== Rattus norvegicus LOC103689975 (Integrator complex subunit 1) ==

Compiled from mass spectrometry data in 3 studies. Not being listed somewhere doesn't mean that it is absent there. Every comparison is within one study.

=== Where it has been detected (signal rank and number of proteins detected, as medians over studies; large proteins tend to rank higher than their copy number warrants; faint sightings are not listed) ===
* heart primordium — #1900 of 7200 (1 study)
* primitive heart tube — #2200 of 7100 (1 study)
* Sertoli cells — #2000 of 4400 (1 study)
* spermatids — #2800 of 4200 (1 study)
* spermatocytes — #3000 of 4300 (1 study)

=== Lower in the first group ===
* 7-day myotubes vs undifferentiated myoblasts, in membrane-enriched fraction of rat L6 myoblast cell line differentiated into myotubes: 1.5× (n=3)